== T-cell antigen CD7 (CD7), Homo sapiens [P09564] ==

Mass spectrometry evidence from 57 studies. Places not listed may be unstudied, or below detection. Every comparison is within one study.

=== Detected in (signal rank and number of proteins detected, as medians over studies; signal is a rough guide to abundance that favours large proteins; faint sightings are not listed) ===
urine — #250 of 910 (8 studies, middle half 210 to 350)
ALL-SIL cells — #1000 of 3300 (1 study)
CD8+ CAR-T cells — #1400 of 6400 (1 study)
jejunal enterocytes — #1400 of 6200 (1 study)
jejunal mucosa — #1900 of 6400 (1 study)
thymus — #1500 of 3100 (1 study)
CD4+ T cells — #2300 of 7700 (3 studies, 1700 to 2500)
umbilical cord blood — #1300 of 2200 (1 study)
conventional CD4+ T cells — #1500 of 3000 (1 study)
CD3+ T cells — #1600 of 3100 (1 study)
SUP-T1 cells — #1600 of 3100 (1 study)
CD8+ T cells — #1500 of 2600 (1 study)
Huh7 cells — #2800 of 8200 (5 studies, 1800 to 4600)
LOUCY cells — #1900 of 3600 (1 study)
CCRF-CEM cells — #1900 of 3600 (1 study)
Huh7 cells (Homo sapiens with Severe acute respiratory syndrome coronavirus 2) — #2800 of 7600 (1 study)
T cells — #2100 of 4200 (4 studies, 1200 to 3200)
P12-ICHIKAWA cells — #1900 of 3300 (1 study)
regulatory T cells — #1900 of 3100 (1 study)
Jurkat cells — #3000 of 6800 (9 studies, middle half 2800 to 3600)
naive T cells — #2700 of 5400 (1 study)
HepG2 cells — #3500 of 8200 (9 studies, middle half 2600 to 4900)
KG-1a cells — #3100 of 6000 (1 study)
memory T cells — #3000 of 5500 (1 study)
induced regulatory T cells — #2400 of 3500 (1 study)
naive pluripotent stem cells — #2800 of 4300 (1 study)
peripheral blood mononuclear cells — #3800 of 6300 (2 studies, 3700 to 4000)
Huh7 cells (Homo sapiens with SARS coronavirus) — #4400 of 6500 (1 study)
293T cells — #4800 of 7600 (1 study)
293T cells (Homo sapiens with Severe acute respiratory syndrome coronavirus 2) — #4900 of 7600 (1 study)

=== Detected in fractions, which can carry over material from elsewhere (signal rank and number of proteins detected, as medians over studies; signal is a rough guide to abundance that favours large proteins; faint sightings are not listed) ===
A3.01 cells, extracellular vesicles — #210 of 770 (1 study)
myeloma plasma cells, cell surface — #400 of 2000 (1 study)
virions (Zaire ebolavirus with Homo sapiens) — #790 of 3300 (1 study)

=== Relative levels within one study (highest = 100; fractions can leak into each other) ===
CAL-51 cells 100, HCC1143 cells 78, MDA-MB-157 cells 70, BT-20 cells 52, down to SUM149PT cells 36
KOPN-8 cells cell surface 100
TALL-104 cells 100, DND-41 cells 92, MOLT-13 cells 65, ALL-SIL cells 64, down to MHH-CALL-2 cells 10
Huh7 cells 100, HepG2 cells 10, HuH-6 cells 9
Huh7 cells 100, HepG2 cells 10, Huh-6 cells 9

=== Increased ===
tazemetostat vs DMSO, wild-type HIV-1 infection [human CD4+ T cells infected in vitro with wild-type HIV-1]: 2.4× (n=6)
CKD stage 3 vs healthy controls [urine of adult people]: 7.8× (n=6)

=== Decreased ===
term vs second trimester gestation [extracellular vesicles isolated from human amniotic fluid]: 18× (n=6)
diclofenac plus interleukin-6 vs interleukin-6 alone [human HepG2 hepatoma cells]: 2.4× (n=3)
acetaminophen vs DMSO vehicle [human HepG2 hepatoma cells]: 2.4× (n=3)
diclofenac vs DMSO vehicle [human HepG2 hepatoma cells]: 2.1× (n=3)
activation for 18 h vs unstimulated [human Jurkat T cells]: 1.5× (n=3)
CKD stage 5 vs CKD stage 1 [urine of adult people]: 3.6× (n=9)

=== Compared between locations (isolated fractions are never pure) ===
100,000 g pellet vs 10,000 g pellet [extracellular vesicles from conditioned medium of human Jurkat cells]: 2.2× higher (n=3)
regulatory T cells vs conventional CD4+ T cells [Homo sapiens]: 1.7× lower (n=3)